# Oryza sativa OSJNBb0033N16.5 – Os03g0712700 protein [Q9AUQ4]

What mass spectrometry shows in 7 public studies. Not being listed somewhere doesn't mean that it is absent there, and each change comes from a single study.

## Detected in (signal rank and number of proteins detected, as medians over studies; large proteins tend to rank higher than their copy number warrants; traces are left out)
• seed	no. 65 of 6000 (1 study)
• leaf	no. 86 of 7700 (4 studies, 56 to 190)
• seedling	no. 110 of 4200 (1 study)
• cultured cells	no. 240 of 1900 (1 study)

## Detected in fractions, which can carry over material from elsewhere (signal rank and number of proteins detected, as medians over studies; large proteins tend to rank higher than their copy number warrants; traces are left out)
• leaf, plasma membrane	no. 240 of 2000 (1 study)
• etiolated seedling, plasma membrane	no. 280 of 1500 (1 study)
• leaf sheath, plasma membrane	no. 390 of 1900 (1 study)

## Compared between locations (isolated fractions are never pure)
• Oryza sativa | seed vs leaf | 2-fold higher (n=3)